## Protein content of pancreatic islets from female control mice carrying a floxed Vps41 allele (1 to 227 of 5921)

Pancreatic islets were isolated from female mice carrying a floxed Vps41 allele without deletion, which serve as controls for a beta-cell-specific Vps41 knockout. Islets are small clusters of endocrine cells, mostly insulin-producing beta cells with fewer glucagon, somatostatin and other hormone-producing cells, and they are embedded in the exocrine pancreas.

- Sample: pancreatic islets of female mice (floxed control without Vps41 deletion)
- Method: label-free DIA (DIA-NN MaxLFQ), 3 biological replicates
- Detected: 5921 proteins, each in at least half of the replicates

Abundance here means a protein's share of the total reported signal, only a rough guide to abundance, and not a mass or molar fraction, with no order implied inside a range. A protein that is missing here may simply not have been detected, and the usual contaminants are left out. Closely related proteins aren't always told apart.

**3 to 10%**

| symbol | accession | description |
| --- | --- | --- |
| Ins2 | P01326 | Insulin-2 |

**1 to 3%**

| gene | protein id | description |
| --- | --- | --- |
| H2ax/H2ac21 | P27661 | Histone H2AX |
| H4c1 | P62806 | Histone H4 |
| Ins1 | P01325 | Insulin-1 |
| Scg2 | Q03517 | Secretogranin-2 |

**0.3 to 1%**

| gene name | accession | name |
| --- | --- | --- |
| Acly | Q91V92 | ATP-citrate synthase |
| Actb | P60710 | Actin, cytoplasmic 1 |
| Anxa5 | P48036 | Annexin A5 |
| Atp5f1a | Q03265 | ATP synthase F(1) complex subunit alpha, mitochondrial |
| Atp5f1b | P56480 | ATP synthase F(1) complex catalytic subunit beta, mitochondrial |
| Calr | P14211 | Calreticulin |
| Chga | P26339 | Chromogranin-A |
| Cpe | Q00493 | Carboxypeptidase E |
| Gapdh | P16858 | Glyceraldehyde-3-phosphate dehydrogenase |
| Gcg | A2AS86 | Glucagon |
| H1-2 | P15864 | Histone H1.2 |
| H1-4 | P43274 | Histone H1.4 |
| H2bc14/H2bc9/H2bc18/… | P10854 | Histone H2B type 1-M |
| H2bc21 | Q64524 | Histone H2B type 2-E |
| H3-5/H3c1/H3c2/… | P02301 | Histone H3.3C |
| Hadh | Q61425 | Hydroxyacyl-coenzyme A dehydrogenase, mitochondrial |
| Hsp90ab1 | P11499 | Heat shock protein HSP 90-beta |
| Hsp90b1 | P08113 | Endoplasmin |
| Hspa5 | P20029 | Endoplasmic reticulum chaperone BiP |
| Mdh1 | P14152 | Malate dehydrogenase, cytoplasmic |
| Mdh2 | P08249 | Malate dehydrogenase, mitochondrial |
| Nme1 | P15532 | Nucleoside diphosphate kinase A |
| P4hb | P09103 | Protein disulfide-isomerase |
| Pcsk1n | Q9QXV0 | ProSAAS |
| Pdia3 | P27773 | Protein disulfide-isomerase A3 |
| Pkm | P52480 | Pyruvate kinase PKM |
| Pyy | Q9EPS2 | Peptide YY |
| Rps27a | P62983 | Ubiquitin-ribosomal protein eS31 fusion protein |
| Sfn/Ywhag/Ywhae/… | O70456 | 14-3-3 protein sigma |
| Slc25a3 | Q8VEM8 | Solute carrier family 25 member 3 |
| Slc25a5 | P51881 | ADP/ATP translocase 2 |
| Tuba4a/Tuba1c/Tuba8 | P68368 | Tubulin alpha-4A chain |
| Tubb1/Tubb4b/Tubb5/… | A2AQ07 | Tubulin beta-1 chain |

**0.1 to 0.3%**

| gene | accession | description |
| --- | --- | --- |
| Aco2 | Q99KI0 | Aconitate hydratase, mitochondrial |
| Actbl2 | Q8BFZ3 | Beta-actin-like protein 2 |
| Ahsg | P29699 | Alpha-2-HS-glycoprotein |
| Amy2a5 | P00688 | Pancreatic alpha-amylase 2a5 |
| Apoa1 | Q00623 | Apolipoprotein A-I |
| Arf4/Arf5/Arf2 | P61750 | ADP-ribosylation factor 4 |
| Arhgdia | Q99PT1 | Rho GDP-dissociation inhibitor 1 |
| Atp2a2 | O55143 | Sarcoplasmic/endoplasmic reticulum calcium ATPase 2 |
| Atp5c1 | A2AKU9 | ATP synthase subunit gamma |
| Atp5mf | P56135 | ATP synthase F(0) complex subunit f, mitochondrial |
| Calm1/Calm2/Calm3 | P0DP26 | Calmodulin-1 |
| Canx | P35564 | Calnexin |
| Cfl1 | P18760 | Cofilin-1 |
| Cox5a | P12787 | Cytochrome c oxidase subunit 5A, mitochondrial |
| Cyb5b | Q9CQX2 | Cytochrome b5 type B |
| Cyb5r3 | Q9DCN2 | NADH-cytochrome b5 reductase 3 |
| Ddc | O88533 | Aromatic-L-amino-acid decarboxylase |
| Ddost | O54734 | Dolichyl-diphosphooligosaccharide--protein glycosyltransferase 48 kDa subunit |
| Dlat | Q8BMF4 | Dihydrolipoyllysine-residue acetyltransferase component of pyruvate dehydrogenase complex, mitochondrial |
| Dpysl2 | O08553 | Dihydropyrimidinase-related protein 2 |
| Eef1a1 | P10126 | Elongation factor 1-alpha 1 |
| Eef2 | P58252 | Elongation factor 2 |
| Ero1a | Q8R180 | ERO1-like protein alpha |
| Ero1lb | A0A1Y7VJM4 | ERO1-like beta (S. cerevisiae) |
| Etfb | Q9DCW4 | Electron transfer flavoprotein subunit beta |
| Fkbp2 | P45878 | Peptidyl-prolyl cis-trans isomerase FKBP2 |
| Ftl1 | P29391 | Ferritin light chain 1 |
| Ganab | Q8BHN3 | Neutral alpha-glucosidase AB |
| Got2 | P05202 | Aspartate aminotransferase, mitochondrial |
| H1-0 | P10922 | Histone H1.0 |
| Hadhb | Q99JY0 | Trifunctional enzyme subunit beta, mitochondrial |
| Hnrnpa2b1 | O88569 | Heterogeneous nuclear ribonucleoproteins A2/B1 |
| Hnrnpk | P61979 | Heterogeneous nuclear ribonucleoprotein K |
| Hnrnpu | Q8VEK3 | Heterogeneous nuclear ribonucleoprotein U |
| Hsp90aa1 | P07901 | Heat shock protein HSP 90-alpha |
| Hspa8 | P63017 | Heat shock cognate 71 kDa protein |
| Hspd1 | P63038 | 60 kDa heat shock protein, mitochondrial |
| Hspe1 | Q64433 | 10 kDa heat shock protein, mitochondrial |
| Hyou1 | Q9JKR6 | Hypoxia up-regulated protein 1 |
| Iapp | P12968 | Islet amyloid polypeptide |
| Lman1 | Q9D0F3 | Protein ERGIC-53 |
| Macroh2a1 | Q9QZQ8 | Core histone macro-H2A.1 |
| Manf | Q9CXI5 | Mesencephalic astrocyte-derived neurotrophic factor |
| Maob | Q8BW75 | Amine oxidase [flavin-containing] B |
| Mif | P34884 | Macrophage migration inhibitory factor |
| Naga | Q9QWR8 | Alpha-N-acetylgalactosaminidase |
| Park7 | Q99LX0 | Parkinson disease protein 7 homolog |
| Pc | Q05920 | Pyruvate carboxylase, mitochondrial |
| Pcbd1 | P61458 | Pterin-4-alpha-carbinolamine dehydratase |
| Pcsk2 | P21661 | Neuroendocrine convertase 2 |
| Pdia6 | Q922R8 | Protein disulfide-isomerase A6 |
| Pebp1 | P70296 | Phosphatidylethanolamine-binding protein 1 |
| Pfn1 | P62962 | Profilin-1 |
| Ppia | P17742 | Peptidyl-prolyl cis-trans isomerase A |
| Ppy | P10601 | Pancreatic polypeptide prohormone |
| Prdx1 | P35700 | Peroxiredoxin-1 |
| Prdx2 | Q61171 | Peroxiredoxin-2 |
| Prdx4 | O08807 | Peroxiredoxin-4 |
| Prdx5 | P99029 | Peroxiredoxin-5, mitochondrial |
| Prdx6 | O08709 | Peroxiredoxin-6 |
| Psap | Q61207 | Prosaposin |
| Rab1b | Q9D1G1 | Ras-related protein Rab-1B |
| Rab27a | Q9ERI2 | Ras-related protein Rab-27A |
| Rab3a | P63011 | Ras-related protein Rab-3A |
| Rap1a/Rap1b | P62835 | Ras-related protein Rap-1A |
| Rpl26 | P61255 | Large ribosomal subunit protein uL24 |
| Rpl27a | P14115 | Large ribosomal subunit protein uL15 |
| Rpl6 | P47911 | Large ribosomal subunit protein eL6 |
| Rplp2 | P99027 | Large ribosomal subunit protein P2 |
| Rps13 | P62301 | Small ribosomal subunit protein uS15 |
| Rps18 | P62270 | Small ribosomal subunit protein uS13 |
| Rps21 | Q9CQR2 | Small ribosomal subunit protein eS21 |
| Rps25 | P62852 | Small ribosomal subunit protein eS25 |
| Rps28 | P62858 | Small ribosomal subunit protein eS28 |
| Rps3a | P97351 | Small ribosomal subunit protein eS1 |
| Rps9 | Q6ZWN5 | Small ribosomal subunit protein uS4 |
| Rpsa | P14206 | Small ribosomal subunit protein uS2 |
| Scg3 | P47867 | Secretogranin-3 |
| Scgn | Q91WD9 | Secretagogin |
| Sdhb | Q9CQA3 | Succinate dehydrogenase [ubiquinone] iron-sulfur subunit, mitochondrial |
| Slc25a4/Slc25a5 | P48962 | ADP/ATP translocase 1 |
| Sod1 | P08228 | Superoxide dismutase [Cu-Zn] |
| Srsf3 | P84104 | Serine/arginine-rich splicing factor 3 |
| Sst | P60041 | Somatostatin |
| Tmed9 | Q99KF1 | Transmembrane emp24 domain-containing protein 9 |
| Tpi1 | P17751 | Triosephosphate isomerase |
| Tuba1c | P68373 | Tubulin alpha-1C chain |
| Tubb4b/Tubb5/Tubb2a/… | P68372 | Tubulin beta-4B chain |
| Tubb5 | P99024 | Tubulin beta-5 chain |
| Vat1 | Q62465 | Synaptic vesicle membrane protein VAT-1 homolog |
| Vcp | Q01853 | Transitional endoplasmic reticulum ATPase |
| Ywhae | P62259 | 14-3-3 protein epsilon |
| Ywhaq | P68254 | 14-3-3 protein theta |
| Ywhaz | P63101 | 14-3-3 protein zeta/delta |

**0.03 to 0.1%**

| symbol | protein id | name |
| --- | --- | --- |
| Acat1 | Q8QZT1 | Acetyl-CoA acetyltransferase, mitochondrial |
| Actg2 | P63268 | Actin, gamma-enteric smooth muscle |
| Afg2a | Q3UMC0 | ATPase family gene 2 protein homolog A |
| Ahcy | P50247 | Adenosylhomocysteinase |
| Aldoa | P05064 | Fructose-bisphosphate aldolase A |
| Anxa6 | P14824 | Annexin A6 |
| Arf2 | Q8BSL7 | ADP-ribosylation factor 2 |
| Atp2a3 | Q64518 | Sarcoplasmic/endoplasmic reticulum calcium ATPase 3 |
| Atp5pd | Q9DCX2 | ATP synthase peripheral stalk subunit d, mitochondrial |
| Atp5po | Q9DB20 | ATP synthase peripheral stalk subunit OSCP, mitochondrial |
| Atp6v1a | P50516 | V-type proton ATPase catalytic subunit A |
| Atpif1 | E9PV44 | ATPase inhibitory factor 1 |
| Chgb | P16014 | Secretogranin-1 |
| Copa | Q8CIE6 | Coatomer subunit alpha |
| Copb2 | O55029 | Coatomer subunit beta' |
| Cox4i1 | P19783 | Cytochrome c oxidase subunit 4 isoform 1, mitochondrial |
| Cox6b1 | P56391 | Cytochrome c oxidase subunit 6B1 |
| Cox6c | Q9CPQ1 | Cytochrome c oxidase subunit 6C |
| Cpq | Q9WVJ3 | Carboxypeptidase Q |
| Cst3 | P21460 | Cystatin-C |
| Ctsb | P10605 | Cathepsin B |
| Ddx39a/Ddx39b | Q8VDW0 | ATP-dependent RNA helicase DDX39A |
| Dld | O08749 | Dihydrolipoyl dehydrogenase, mitochondrial |
| Dlst | Q9D2G2 | Dihydrolipoyllysine-residue succinyltransferase component of 2-oxoglutarate dehydrogenase complex, mitochondrial |
| Eef1b | O70251 | Elongation factor 1-beta |
| Eif5a | P63242 | Eukaryotic translation initiation factor 5A-1 |
| Eno1 | P17182 | Alpha-enolase |
| Eno3 | P21550 | Beta-enolase |
| Erp44 | Q9D1Q6 | Endoplasmic reticulum resident protein 44 |
| Etfa | Q99LC5 | Electron transfer flavoprotein subunit alpha, mitochondrial |
| Fau | P62862 | Ubiquitin-like FUBI-ribosomal protein eS30 fusion protein |
| Gdi2 | Q61598 | Rab GDP dissociation inhibitor beta |
| Glud1 | P26443 | Glutamate dehydrogenase 1, mitochondrial |
| Gnb1 | P62874 | Guanine nucleotide-binding protein G(I)/G(S)/G(T) subunit beta-1 |
| Gng12 | Q9DAS9 | Guanine nucleotide-binding protein G(I)/G(S)/G(O) subunit gamma-12 |
| H2ac4/H2ac6/H2ac7/… | C0HKE1 | Histone H2A type 1-B |
| Hmgb1 | P63158 | High mobility group protein B1 |
| Hnrnpa3 | Q8BG05 | Heterogeneous nuclear ribonucleoprotein A3 |
| Hnrnpab | Q99020 | Heterogeneous nuclear ribonucleoprotein A/B |
| Hnrnpd | Q60668 | Heterogeneous nuclear ribonucleoprotein D0 |
| Idh2 | P54071 | Isocitrate dehydrogenase [NADP], mitochondrial |
| Idh3a | Q9D6R2 | Isocitrate dehydrogenase [NAD] subunit alpha, mitochondrial |
| Krt18 | P05784 | Keratin, type I cytoskeletal 18 |
| Lman2 | Q9DBH5 | Vesicular integral-membrane protein VIP36 |
| Lmna | P48678 | Prelamin-A/C |
| Mtatp8 | P03930 | ATP synthase F(0) complex subunit 8 |
| Mtco2 | P00405 | Cytochrome c oxidase subunit 2 |
| Pabpc1 | P29341 | Polyadenylate-binding protein 1 |
| Pdha1 | P35486 | Pyruvate dehydrogenase E1 component subunit alpha, somatic form, mitochondrial |
| Pdia2 | D3Z6P0 | Protein disulfide-isomerase A2 |
| Pdia4 | P08003 | Protein disulfide-isomerase A4 |
| Pgam1 | Q9DBJ1 | Phosphoglycerate mutase 1 |
| Pgk1 | P09411 | Phosphoglycerate kinase 1 |
| Prkar1a | Q9DBC7 | cAMP-dependent protein kinase type I-alpha regulatory subunit |
| Prps2 | Q9CS42 | Ribose-phosphate pyrophosphokinase 2 |
| Prss2 | P07146 | Anionic trypsin-2 |
| Ptges3 | Q9R0Q7 | Prostaglandin E synthase 3 |
| Ptms | Q9D0J8 | Parathymosin |
| Qdpr | Q8BVI4 | Dihydropteridine reductase |
| Rab11b | P46638 | Ras-related protein Rab-11B |
| Rab7a | P51150 | Ras-related protein Rab-7a |
| Rack1 | P68040 | Small ribosomal subunit protein RACK1 |
| Rpl10a | P53026 | Large ribosomal subunit protein uL1 |
| Rpl12 | P35979 | Large ribosomal subunit protein uL11 |
| Rpl13 | P47963 | Large ribosomal subunit protein eL13 |
| Rpl14 | Q9CR57 | Large ribosomal subunit protein eL14 |
| Rpl19 | P84099 | Large ribosomal subunit protein eL19 |
| Rpl27 | P61358 | Large ribosomal subunit protein eL27 |
| Rpl3 | P27659 | Large ribosomal subunit protein uL3 |
| Rpl31 | P62900 | Large ribosomal subunit protein eL31 |
| Rpl4 | Q9D8E6 | Large ribosomal subunit protein uL4 |
| Rpl7a | P12970 | Large ribosomal subunit protein eL8 |
| Rpn1 | Q91YQ5 | Dolichyl-diphosphooligosaccharide--protein glycosyltransferase subunit 1 |
| Rps12 | P63323 | Small ribosomal subunit protein eS12 |
| Rps14 | P62264 | Small ribosomal subunit protein uS11 |
| Rps16 | P14131 | Small ribosomal subunit protein uS9 |
| Rps19 | Q9CZX8 | Small ribosomal subunit protein eS19 |
| Rps26 | P62855 | Small ribosomal subunit protein eS26 |
| Rps3 | P62908 | Small ribosomal subunit protein uS3 |
| Rps4x | P62702 | Small ribosomal subunit protein eS4 |
| Rps5 | P97461 | Small ribosomal subunit protein uS7 |
| Rps6 | P62754 | Small ribosomal subunit protein eS6 |
| Scg5 | P12961 | Neuroendocrine protein 7B2 |
| Sec61b | Q9CQS8 | Protein transport protein Sec61 subunit beta |
| Suclg1 | Q9WUM5 | Succinate--CoA ligase [ADP/GDP-forming] subunit alpha, mitochondrial |
| Surf4 | Q64310 | Surfeit locus protein 4 |
| Tagln2 | Q9WVA4 | Transgelin-2 |
| Tkt | P40142 | Transketolase |
| Tmed4 | Q8R1V4 | Transmembrane emp24 domain-containing protein 4 |
| Ttr | P07309 | Transthyretin |
| Ube2n | P61089 | Ubiquitin-conjugating enzyme E2 N |
| Ube2v2 | Q9D2M8 | Ubiquitin-conjugating enzyme E2 variant 2 |
| Vdac1 | Q60932 | Non-selective voltage-gated ion channel VDAC1 |
| Vdac2 | Q60930 | Non-selective voltage-gated ion channel VDAC2 |
| Ywhag | P61982 | 14-3-3 protein gamma |

Insulin-2 and insulin-1 rank near the top, together with glucagon, peptide YY, somatostatin, secretogranin-2, chromogranin-A, carboxypeptidase E and ProSAAS, which reflects the islets' secretory granule cargo. ER chaperones and folding enzymes (BiP, endoplasmin, calreticulin, protein disulfide-isomerases) are also prominent, consistent with heavy proinsulin synthesis.